Metabolites in activated Hif1a-knockout versus wild-type mouse bone marrow-derived macrophages

Bone marrow-derived macrophages from Hif1a-knockout and wild-type mice were both activated for 18 hours with LPS and IFN-gamma. HIF-1alpha is stabilized in activated macrophages and promotes glucose uptake and glycolysis, so its loss is expected to alter the inflammatory metabolic program. Metabolites were profiled by GC-TOF mass spectrometry.

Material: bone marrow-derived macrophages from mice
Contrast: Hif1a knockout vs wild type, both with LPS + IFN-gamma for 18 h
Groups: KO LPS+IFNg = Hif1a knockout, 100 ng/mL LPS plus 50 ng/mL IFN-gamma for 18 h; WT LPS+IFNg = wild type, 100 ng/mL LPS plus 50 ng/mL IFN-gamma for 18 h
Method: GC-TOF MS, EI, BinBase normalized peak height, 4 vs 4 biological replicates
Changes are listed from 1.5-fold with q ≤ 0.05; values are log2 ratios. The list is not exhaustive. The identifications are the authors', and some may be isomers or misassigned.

Of 183 compounds compared, none was higher and 4 lower in “KO LPS+IFNg” than in “WT LPS+IFNg”.

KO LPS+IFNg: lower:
name	log2_ratio
Histidine	-1.7
Glutamine	-1.3
Hexose 6-phosphate	-0.9
Glycerol 3-phosphate	-0.8

Hexose 6-phosphate, histidine and glutamine, which rise on activation in wild-type cells, are lower in activated knockout cells, indicating a partly blunted metabolic response without HIF-1alpha. Lower hexose 6-phosphate fits the known role of HIF-1alpha in driving glucose uptake and glycolysis.